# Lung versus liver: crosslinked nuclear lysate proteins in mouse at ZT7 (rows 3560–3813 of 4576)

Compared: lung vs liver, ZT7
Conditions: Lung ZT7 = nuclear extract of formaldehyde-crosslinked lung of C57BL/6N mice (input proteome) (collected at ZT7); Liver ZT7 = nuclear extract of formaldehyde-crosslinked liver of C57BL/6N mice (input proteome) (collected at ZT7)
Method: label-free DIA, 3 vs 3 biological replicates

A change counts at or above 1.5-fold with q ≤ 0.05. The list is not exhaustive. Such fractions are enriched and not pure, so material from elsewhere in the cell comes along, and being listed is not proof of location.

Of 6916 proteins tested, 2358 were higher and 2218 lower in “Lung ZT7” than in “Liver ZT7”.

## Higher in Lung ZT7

| Symbol | Protein | Fold | Replicates agreeing |
| --- | --- | --- | --- |
| Atp6v1d | V-type proton ATPase subunit D | 2.2-fold | 3/3 |
| Uqcrc1 | Cytochrome b-c1 complex subunit 1, mitochondrial | 2.2-fold | 3/3 |
| Samd4b | Protein Smaug homolog 2 | 2.2-fold | 3/3 |
| Osbpl9 | Oxysterol-binding protein-related protein 9 | 2.2-fold | 3/3 |
| Atp5pd | ATP synthase peripheral stalk subunit d, mitochondrial | 2.2-fold | 3/3 |
| Ralgapb | Ral GTPase-activating protein subunit beta | 2.2-fold | 3/3 |
| Itih4 | Inter alpha-trypsin inhibitor, heavy chain 4 | 2.2-fold | 3/3 |
| Poglut1 | Protein O-glucosyltransferase 1 | 2.2-fold | 3/3 |
| Ugt1a5 | UDP-glucuronosyltransferase | 2.2-fold | 3/3 |
| Glrx | Glutaredoxin-1 | 2.2-fold | 3/3 |
| Ube2h | Ubiquitin-conjugating enzyme E2 H | 2.2-fold | 3/3 |
| Tbcb | Tubulin-folding cofactor B | 2.2-fold | 3/3 |
| Xdh | Xanthine dehydrogenase/oxidase | 2.2-fold | 3/3 |
| Fis1 | Mitochondrial fission 1 protein | 2.2-fold | 3/3 |
| Taldo1 | Transaldolase | 2.1-fold | 3/3 |
| Pon3 | Serum paraoxonase/lactonase 3 | 2.1-fold | 3/3 |
| Mtmr12 | Myotubularin-related protein 12 | 2.1-fold | 3/3 |
| Stxbp3 | Syntaxin-binding protein 3 | 2.1-fold | 3/3 |
| Park7 | Parkinson disease protein 7 homolog | 2.1-fold | 3/3 |
| Snx27 | Sorting nexin-27 | 2.1-fold | 3/3 |
| Snapin | SNARE-associated protein Snapin | 2.1-fold | 3/3 |
| Atp6v1c1 | V-type proton ATPase subunit C 1 | 2.1-fold | 3/3 |
| Ndufa10 | NADH dehydrogenase [ubiquinone] 1 alpha subcomplex subunit 10, mitochondrial | 2.1-fold | 3/3 |
| Kmt2a | Histone-lysine N-methyltransferase 2A | 2.1-fold | 3/3 |
| Fmo1 | Flavin-containing monooxygenase 1 | 2.1-fold | 3/3 |
| Rangrf | Ran guanine nucleotide release factor | 2.1-fold | 3/3 |
| Gc | Vitamin D-binding protein | 2.1-fold | 3/3 |
| Dnaaf9 | Dynein axonemal assembly factor 9 | 2.1-fold | 3/3 |
| Calcoco1 | Calcium-binding and coiled-coil domain-containing protein 1 | 2.1-fold | 3/3 |
| Syne1 | Nesprin-1 | 2.1-fold | 3/3 |
| Uggt1 | UDP-glucose:glycoprotein glucosyltransferase 1 | 2.1-fold | 3/3 |
| Nkiras2 | NF-kappa-B inhibitor-interacting Ras-like protein 2 | 2.1-fold | 3/3 |
| Nqo2 | Ribosyldihydronicotinamide dehydrogenase [quinone] | 2.1-fold | 3/3 |
| Cdc26 | Anaphase-promoting complex subunit CDC26 | 2.1-fold | 3/3 |
| Hsph1 | Heat shock protein 105 kDa | 2.1-fold | 3/3 |
| Egln1 | Egl nine homolog 1 | 2.1-fold | 3/3 |
| Ndufs3 | NADH dehydrogenase [ubiquinone] iron-sulfur protein 3, mitochondrial | 2.1-fold | 3/3 |
| Uvrag | UV radiation resistance-associated protein | 2.1-fold | 3/3 |
| Acot1 | Acyl-coenzyme A thioesterase 1 | 2.1-fold | 3/3 |
| Ptpn1 | Tyrosine-protein phosphatase non-receptor type 1 | 2.1-fold | 3/3 |
| Sash1 | SAM and SH3 domain-containing protein 1 | 2.1-fold | 3/3 |
| Agt | Angiotensinogen | 2.1-fold | 3/3 |
| Podn | Podocan | 2.1-fold | 3/3 |
| Ttll12 | Tubulin--tyrosine ligase-like protein 12 | 2.1-fold | 3/3 |
| Arfgap3 | ADP-ribosylation factor GTPase-activating protein 3 | 2.1-fold | 3/3 |
| Tollip | Toll-interacting protein | 2.1-fold | 3/3 |
| Rasal2 | Isoform of E9PW37, RAS protein activator like 2 | 2.1-fold | 3/3 |
| Ctdp1 | RNA polymerase II subunit A C-terminal domain phosphatase | 2.1-fold | 3/3 |
| Capza2 | F-actin-capping protein subunit alpha-2 | 2.1-fold | 3/3 |
| Vezf1 | Vascular endothelial zinc finger 1 | 2.1-fold | 3/3 |
| Snx4 | Sorting nexin-4 | 2.1-fold | 3/3 |
| Mib2 | E3 ubiquitin-protein ligase MIB2 | 2.1-fold | 3/3 |
| Serpina1b | Alpha-1-antitrypsin 1-2 | 2.1-fold | 3/3 |
| Dnm1 | Dynamin-1 | 2.1-fold | 3/3 |
| Tbcd | Tubulin-specific chaperone D | 2.1-fold | 3/3 |
| Mtnd1 | NADH-ubiquinone oxidoreductase chain 1 | 2.1-fold | 3/3 |
| Hsp90aa1 | Heat shock protein HSP 90-alpha | 2.1-fold | 3/3 |
| Ndufa8 | NADH dehydrogenase [ubiquinone] 1 alpha subcomplex subunit 8 | 2.1-fold | 3/3 |
| Tomm5 | Mitochondrial import receptor subunit TOM5 homolog | 2.1-fold | 3/3 |
| Arl8b | ADP-ribosylation factor-like protein 8B | 2.1-fold | 3/3 |
| Myh9 | Myosin-9 | 2.1-fold | 3/3 |
| Mycbp2 | E3 ubiquitin-protein ligase MYCBP2 | 2.1-fold | 3/3 |
| Stx2 | Syntaxin-2 | 2.1-fold | 3/3 |
| Igf2r | Cation-independent mannose-6-phosphate receptor | 2.1-fold | 3/3 |
| Sh3gl1 | Endophilin-A2 | 2.1-fold | 3/3 |
| Hscb | Iron-sulfur cluster co-chaperone protein HscB | 2-fold | 3/3 |
| Stx8 | Syntaxin-8 | 2-fold | 3/3 |
| Sike1 | Suppressor of IKBKE 1 | 2-fold | 3/3 |
| Nek9 | Serine/threonine-protein kinase Nek9 | 2-fold | 3/3 |
| Dnajc8 | DnaJ homolog subfamily C member 8 | 2-fold | 3/3 |
| Lipe | Hormone-sensitive lipase | 2-fold | 3/3 |
| Adgrl2 | Adhesion G protein-coupled receptor L2 | 2-fold | 3/3 |
| Ndufs6 | NADH dehydrogenase [ubiquinone] iron-sulfur protein 6, mitochondrial | 2-fold | 3/3 |
| Mid1ip1 | Mid1-interacting protein 1 | 2-fold | 3/3 |
| Actr3 | Actin-related protein 3 | 2-fold | 3/3 |
| Tor1b | Torsin-1B | 2-fold | 3/3 |
| Tmub1 | Transmembrane and ubiquitin-like domain-containing protein 1 | 2-fold | 3/3 |
| Casp7 | Caspase-7 | 2-fold | 3/3 |
| Pgrmc2 | Membrane-associated progesterone receptor component 2 | 2-fold | 3/3 |
| Cdk4 | Cyclin-dependent kinase 4 | 2-fold | 3/3 |
| Eno3 | Beta-enolase | 2-fold | 3/3 |
| Ppp2r5e | Serine/threonine-protein phosphatase 2A 56 kDa regulatory subunit epsilon isoform | 2-fold | 3/3 |
| Psmb10 | Proteasome subunit beta type-10 | 2-fold | 3/3 |
| Pdha1 | Pyruvate dehydrogenase E1 component subunit alpha, somatic form, mitochondrial | 2-fold | 3/3 |
| Cnnm3 | Metal transporter CNNM3 | 2-fold | 3/3 |
| Cacybp | Calcyclin-binding protein | 2-fold | 3/3 |
| Psmb8 | Proteasome subunit beta type-8 | 2-fold | 3/3 |
| Tmem59 | Transmembrane protein 59 | 2-fold | 3/3 |
| Nagk | N-acetyl-D-glucosamine kinase | 2-fold | 3/3 |
| Ndufb1 | NADH dehydrogenase [ubiquinone] 1 beta subcomplex subunit 1 | 2-fold | 3/3 |
| Grcc10 | Protein C10 | 2-fold | 3/3 |
| Cops7b | COP9 signalosome complex subunit 7b | 2-fold | 3/3 |
| Bag5 | BAG family molecular chaperone regulator 5 | 2-fold | 3/3 |
| Frmd4a | FERM domain-containing protein 4A | 2-fold | 3/3 |
| H2-K1 | H-2 class I histocompatibility antigen, K-B alpha chain | 2-fold | 3/3 |
| Mtmr6 | Phosphatidylinositol-3,5-bisphosphate 3-phosphatase MTMR6 | 2-fold | 3/3 |
| Akap13 | A-kinase anchor protein 13 | 2-fold | 3/3 |
| Txn | Thioredoxin | 2-fold | 3/3 |
| Tgfbi | Transforming growth factor-beta-induced protein ig-h3 | 2-fold | 3/3 |
| Nme7 | Nucleoside diphosphate kinase homolog 7 | 2-fold | 3/3 |
| Mcc | Isoform of G3UW40, Mutated in colorectal cancers | 2-fold | 3/3 |
| Mark3 | MAP/microtubule affinity-regulating kinase 3 | 2-fold | 3/3 |
| Lancl2 | LanC-like protein 2 | 2-fold | 3/3 |
| Nectin2 | Nectin-2 | 2-fold | 3/3 |
| Uba5 | Ubiquitin-like modifier-activating enzyme 5 | 2-fold | 3/3 |
| Trio | Triple functional domain protein | 2-fold | 3/3 |
| Hspa1b | Heat shock 70 kDa protein 1B | 2-fold | 3/3 |
| Pcif1 | mRNA (2'-O-methyladenosine-N(6)-)-methyltransferase | 2-fold | 3/3 |
| Anapc4 | Anaphase-promoting complex subunit 4 | 2-fold | 3/3 |
| Ube2n | Ubiquitin-conjugating enzyme E2 N | 2-fold | 3/3 |
| Pdlim1 | PDZ and LIM domain protein 1 | 2-fold | 3/3 |
| Apon | Apolipoprotein N | 2-fold | 3/3 |
| Vcp | Transitional endoplasmic reticulum ATPase | 2-fold | 3/3 |
| Ppp1r37 | Protein phosphatase 1 regulatory subunit 37 | 2-fold | 3/3 |
| Cetn3 | Centrin-3 | 2-fold | 3/3 |
| Ctsz | Cathepsin Z | 2-fold | 3/3 |
| Sh3glb2 | Endophilin-B2 | 2-fold | 3/3 |
| Dusp3 | Dual specificity protein phosphatase 3 | 2-fold | 3/3 |
| Rabif | Guanine nucleotide exchange factor MSS4 | 2-fold | 3/3 |
| Usp12 | Ubiquitin carboxyl-terminal hydrolase 12 | 2-fold | 3/3 |
| Phactr4 | Phosphatase and actin regulator 4 | 2-fold | 3/3 |
| Colgalt1 | Procollagen galactosyltransferase 1 | 2-fold | 3/3 |
| Impdh2 | Inosine-5'-monophosphate dehydrogenase 2 | 2-fold | 3/3 |
| Tbcc | Tubulin-specific chaperone C | 2-fold | 3/3 |
| Strn | Striatin | 2-fold | 3/3 |
| Tbc1d22a | TBC1 domain family member 22A | 2-fold | 3/3 |
| Atp5pf | ATP synthase peripheral stalk subunit F6, mitochondrial | 2-fold | 3/3 |

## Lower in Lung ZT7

| Gene | Protein name | Fold | Replicates agreeing |
| --- | --- | --- | --- |
| Mrpl32 | Large ribosomal subunit protein bL32m | 2-fold | 3/3 |
| Dnajc1 | DnaJ homolog subfamily C member 1 | 2-fold | 3/3 |
| Mix23 | Protein MIX23 | 2-fold | 3/3 |
| Btf3l4 | Transcription factor BTF3 homolog 4 | 2-fold | 3/3 |
| Akr1c12 | Aldo-keto reductase a | 2-fold | 3/3 |
| Bzw1 | eIF5-mimic protein 2 | 2-fold | 3/3 |
| Ino80 | Chromatin-remodeling ATPase INO80 | 2-fold | 3/3 |
| Nup35 | Nucleoporin NUP35 | 2-fold | 3/3 |
| Cwc27 | Spliceosome-associated protein CWC27 homolog | 2-fold | 3/3 |
| Ap5s1 | Isoform of Q9D742, Adaptor-related protein 5 complex, sigma 1 subunit | 2-fold | 3/3 |
| Dennd5b | DENN domain-containing protein 5B | 2-fold | 3/3 |
| Cdk11b | Cyclin-dependent kinase 11B | 2-fold | 3/3 |
| Zmat2 | Zinc finger matrin-type protein 2 | 2-fold | 3/3 |
| Aaas | Aladin | 2-fold | 3/3 |
| Dpm1 | Dolichol-phosphate mannosyltransferase subunit 1 | 2-fold | 3/3 |
| Qpctl | Glutaminyl-peptide cyclotransferase-like protein | 2-fold | 2/2 |
| Mrps10 | Small ribosomal subunit protein uS10m | 2-fold | 3/3 |
| Eepd1 | Endonuclease/exonuclease/phosphatase family domain-containing protein 1 | 2-fold | 3/3 |
| Ptcd1 | Pentatricopeptide repeat-containing protein 1, mitochondrial | 2-fold | 3/3 |
| Pnpt1 | Polyribonucleotide nucleotidyltransferase 1, mitochondrial | 2-fold | 3/3 |
| Sfpq | Splicing factor, proline- and glutamine-rich | 2-fold | 3/3 |
| Mbd3 | Methyl-CpG-binding domain protein 3 | 2-fold | 3/3 |
| Ubtf | Nucleolar transcription factor 1 | 2-fold | 3/3 |
| Nup62 | Nuclear pore glycoprotein p62 | 2-fold | 3/3 |
| Timm44 | Mitochondrial import inner membrane translocase subunit TIM44 | 2-fold | 3/3 |
| Osbpl1a | Oxysterol-binding protein-related protein 1 | 2-fold | 3/3 |
| Naa35 | N-alpha-acetyltransferase 35, NatC auxiliary subunit | 2-fold | 3/3 |
| Mre11 | Double-strand break repair protein MRE11 | 2-fold | 3/3 |
| Ankrd28 | Serine/threonine-protein phosphatase 6 regulatory ankyrin repeat subunit A | 2-fold | 3/3 |
| Akr1e2 | 1,5-anhydro-D-fructose reductase | 2-fold | 3/3 |
| Xab2 | Pre-mRNA-splicing factor SYF1 | 2-fold | 3/3 |
| Tmem131 | Transmembrane protein 131 | 2-fold | 2/2 |
| Timm8b | Mitochondrial import inner membrane translocase subunit Tim8 B | 2-fold | 3/3 |
| Etf1 | Eukaryotic peptide chain release factor subunit 1 | 2-fold | 3/3 |
| Virma | Protein virilizer homolog | 2-fold | 3/3 |
| Prpf31 | U4/U6 small nuclear ribonucleoprotein Prp31 | 2-fold | 3/3 |
| Prpf4 | U4/U6 small nuclear ribonucleoprotein Prp4 | 1.9-fold | 3/3 |
| Epyc | Epiphycan | 1.9-fold | 3/3 |
| Sgpl1 | Sphingosine-1-phosphate lyase 1 | 1.9-fold | 3/3 |
| Erf | ETS domain-containing transcription factor ERF | 1.9-fold | 3/3 |
| Eif3m | Eukaryotic translation initiation factor 3 subunit M | 1.9-fold | 3/3 |
| Gnpnat1 | Glucosamine 6-phosphate N-acetyltransferase | 1.9-fold | 3/3 |
| Bag3 | BAG family molecular chaperone regulator 3 | 1.9-fold | 3/3 |
| Rbmx | RNA-binding motif protein, X chromosome | 1.9-fold | 3/3 |
| Tsc1 | Hamartin | 1.9-fold | 3/3 |
| Grwd1 | Glutamate-rich WD repeat-containing protein 1 | 1.9-fold | 3/3 |
| Lrrc40 | Leucine-rich repeat-containing protein 40 | 1.9-fold | 3/3 |
| Aimp2 | Aminoacyl tRNA synthase complex-interacting multifunctional protein 2 | 1.9-fold | 3/3 |
| Znfx1 | NFX1-type zinc finger-containing protein 1 | 1.9-fold | 3/3 |
| Znf148 | Zinc finger protein 148 | 1.9-fold | 3/3 |
| Mavs | Mitochondrial antiviral-signaling protein | 1.9-fold | 3/3 |
| Ctu2 | Cytoplasmic tRNA 2-thiolation protein 2 | 1.9-fold | 3/3 |
| Mtss1 | Protein MTSS 1 | 1.9-fold | 3/3 |
| Foxo1 | Forkhead box protein O1 | 1.9-fold | 2/2 |
| Pom121 | Nuclear envelope pore membrane protein POM 121 | 1.9-fold | 3/3 |
| Znf281 | Zinc finger protein 281 | 1.9-fold | 2/2 |
| Usp24 | Ubiquitin carboxyl-terminal hydrolase 24 | 1.9-fold | 3/3 |
| Abcf2 | ATP-binding cassette sub-family F member 2 | 1.9-fold | 3/3 |
| Ptdss1 | Phosphatidylserine synthase 1 | 1.9-fold | 3/3 |
| Sf1 | Splicing factor 1 | 1.9-fold | 3/3 |
| Lpcat3 | Lysophospholipid acyltransferase 5 | 1.9-fold | 3/3 |
| Fgd6 | FYVE, RhoGEF and PH domain-containing protein 6 | 1.9-fold | 3/3 |
| Nup107 | Nuclear pore complex protein Nup107 | 1.9-fold | 3/3 |
| Ints11 | Integrator complex subunit 11 | 1.9-fold | 3/3 |
| Ptcd3 | Small ribosomal subunit protein mS39 | 1.9-fold | 3/3 |
| Cars1 | Cysteine--tRNA ligase, cytoplasmic | 1.9-fold | 3/3 |
| Cpsf6 | Cleavage and polyadenylation specificity factor subunit 6 | 1.9-fold | 3/3 |
| Tmem209 | Transmembrane protein 209 | 1.9-fold | 3/3 |
| Mrpl30 | Large ribosomal subunit protein uL30m | 1.9-fold | 3/3 |
| St3gal1 | CMP-N-acetylneuraminate-beta-galactosamide-alpha-2,3-sialyltransferase 1 | 1.9-fold | 3/3 |
| Rfc5 | Replication factor C subunit 5 | 1.9-fold | 3/3 |
| Hibch | 3-hydroxyisobutyryl-CoA hydrolase, mitochondrial | 1.9-fold | 3/3 |
| Mrps33 | Small ribosomal subunit protein mS33 | 1.9-fold | 2/2 |
| Pnpla7 | Patatin-like phospholipase domain-containing protein 7 | 1.9-fold | 2/2 |
| Myo18a | Unconventional myosin-XVIIIa | 1.9-fold | 3/3 |
| Upf3b | UPF3 regulator of nonsense transcripts homolog B (yeast) | 1.9-fold | 3/3 |
| Ddx5 | Probable ATP-dependent RNA helicase DDX5 | 1.9-fold | 3/3 |
| Hnrnpf | Heterogeneous nuclear ribonucleoprotein F | 1.9-fold | 3/3 |
| Rrp1 | Ribosomal RNA processing protein 1 homolog A | 1.9-fold | 3/3 |
| Eif2d | Eukaryotic translation initiation factor 2D | 1.9-fold | 3/3 |
| Pccb | Propionyl-CoA carboxylase beta chain, mitochondrial | 1.9-fold | 3/3 |
| Med14 | Mediator of RNA polymerase II transcription subunit 14 | 1.9-fold | 3/3 |
| Usp19 | Ubiquitin carboxyl-terminal hydrolase 19 | 1.9-fold | 3/3 |
| Xpo7 | Exportin-7 | 1.9-fold | 3/3 |
| Trap1 | Heat shock protein 75 kDa, mitochondrial | 1.9-fold | 3/3 |
| Trabd | TraB domain-containing protein | 1.9-fold | 3/3 |
| Dhx58 | ATP-dependent RNA helicase DHX58 | 1.9-fold | 2/2 |
| Ugt1a1 | UDP-glucuronosyltransferase 1A1 | 1.9-fold | 2/2 |
| Ddx42 | ATP-dependent RNA helicase DDX42 | 1.9-fold | 3/3 |
| Mrpl44 | Large ribosomal subunit protein mL44 | 1.9-fold | 3/3 |
| Prcc | Papillary Renal Cell carcinoma (Translocation-associated) | 1.9-fold | 3/3 |
| Nherf1 | Na(+)/H(+) exchange regulatory cofactor NHE-RF1 | 1.9-fold | 3/3 |
| Ube4a | Ubiquitin conjugation factor E4 A | 1.9-fold | 3/3 |
| Eif3l | Eukaryotic translation initiation factor 3 subunit L | 1.9-fold | 3/3 |
| Gk | Glycerol kinase | 1.9-fold | 3/3 |
| Tbcel | Tubulin-specific chaperone cofactor E-like protein | 1.9-fold | 3/3 |
| Vcpip1 | Deubiquitinating protein VCPIP1 | 1.9-fold | 3/3 |
| Pstpip2 | Proline-serine-threonine phosphatase-interacting protein 2 | 1.9-fold | 3/3 |
| Ndufaf4 | NADH dehydrogenase [ubiquinone] 1 alpha subcomplex assembly factor 4 | 1.9-fold | 3/3 |
| Ehd3 | EH domain-containing protein 3 | 1.9-fold | 3/3 |
| Hmox1 | Heme oxygenase 1 | 1.9-fold | 3/3 |
| Cstf2 | Cleavage stimulation factor subunit 2 | 1.9-fold | 3/3 |
| Acsl3 | Fatty acid CoA ligase Acsl3 | 1.9-fold | 3/3 |
| Skic2 | Superkiller complex protein 2 | 1.9-fold | 3/3 |
| Cinp | Cyclin-dependent kinase 2-interacting protein | 1.9-fold | 3/3 |
| Kpna2 | Importin subunit alpha-1 | 1.9-fold | 3/3 |
| Irs1 | Insulin receptor substrate 1 | 1.9-fold | 3/3 |
| Srsf10 | Serine/arginine-rich splicing factor 10 | 1.9-fold | 3/3 |
| Trrap | Transformation/transcription domain-associated protein | 1.9-fold | 3/3 |
| Trip11 | Thyroid hormone receptor interactor 11 | 1.9-fold | 3/3 |
| Dxo | Decapping and exoribonuclease protein | 1.9-fold | 3/3 |
| Tmlhe | Trimethyllysine dioxygenase, mitochondrial | 1.9-fold | 3/3 |
| Pabpn1 | Polyadenylate-binding protein 2 | 1.9-fold | 3/3 |
| Gadd45gip1 | Large ribosomal subunit protein mL64 | 1.9-fold | 3/3 |
| Hdac6 | Protein deacetylase HDAC6 | 1.9-fold | 3/3 |
| Srsf3 | Serine/arginine-rich splicing factor 3 | 1.9-fold | 3/3 |
| Gemin5 | Gem-associated protein 5 | 1.9-fold | 3/3 |
| Mtm1 | Myotubularin | 1.9-fold | 3/3 |
| Mrpl57 | Large ribosomal subunit protein mL63 | 1.9-fold | 3/3 |
| Rtcb | RNA-splicing ligase RtcB homolog | 1.9-fold | 3/3 |
| Top3b | DNA topoisomerase 3-beta-1 | 1.9-fold | 3/3 |
| Sumo1 | Small ubiquitin-related modifier 1 | 1.9-fold | 3/3 |
| Znrd2 | Protein ZNRD2 | 1.9-fold | 3/3 |
| Snx24 | Sorting nexin-24 | 1.9-fold | 3/3 |
| Ehmt1 | Histone-lysine N-methyltransferase EHMT1 | 1.9-fold | 3/3 |
| Ehmt2 | Histone-lysine N-methyltransferase EHMT2 | 1.9-fold | 3/3 |
| Zkscan1 | Zinc finger protein with KRAB and SCAN domains 1 | 1.9-fold | 3/3 |